# Caenorhabditis elegans CELE_F59A6.5 – Phorbol-ester/DAG-type domain-containing protein

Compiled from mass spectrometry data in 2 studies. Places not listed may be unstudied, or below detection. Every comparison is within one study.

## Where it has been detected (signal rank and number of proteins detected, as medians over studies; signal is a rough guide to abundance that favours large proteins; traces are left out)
• young adult [#3600 of 5400 (1 study)]

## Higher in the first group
• 1-day-old adult Caenorhabditis elegans wild-type worms; cisplatin (300 ug/ml, 6 h) vs untreated: 1.3× (n=4)
• 1-day-old adult Caenorhabditis elegans sek-1 mutant worms; cisplatin (300 ug/ml, 6 h) vs untreated, in sek-1 mutants: 1.7× (n=4)

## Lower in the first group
• whole adult Caenorhabditis elegans worms fed E. coli HT115; tif-1A RNAi vs control RNAi at adult day 12: 2.2× (n=5)